# Glucose-induced degradation protein 8-B homolog (gid8b), Danio rerio [E7FGY2]

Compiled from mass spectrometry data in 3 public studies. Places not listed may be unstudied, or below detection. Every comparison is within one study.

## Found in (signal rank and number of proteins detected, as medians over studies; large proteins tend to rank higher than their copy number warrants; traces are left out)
retina | #380 of 1300 (1 study)
brain | #360 of 800 (1 study)
ventricle | #3500 of 5000 (1 study)